== sipa-1 Rap-GAP domain-containing protein in Caenorhabditis elegans ==

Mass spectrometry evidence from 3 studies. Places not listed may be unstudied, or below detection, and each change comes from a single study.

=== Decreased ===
soluble fraction of lysate from non-synchronized hsp-17 deletion Caenorhabditis elegans heated at 37 °C | added Sip1 vs no added chaperone | 1.8-fold (n=4)

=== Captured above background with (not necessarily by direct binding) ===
streptavidin pull-downs of biotinylated proteins from whole Caenorhabditis elegans animals | DAF-16::TurboID pull-down vs control line pull-down, wild-type background | 330-fold (n=3)
streptavidin pull-downs of biotinylated proteins from whole Caenorhabditis elegans animals | DAF-16::TurboID pull-down in daf-2(e1370) vs control line pull-down | 170-fold (n=3)
TurboID proximity-labelling pull-downs from adult Caenorhabditis elegans | TurboID::NPP-14 pull-down vs TurboID::PIE-1 3'UTR control | 16-fold (n=3)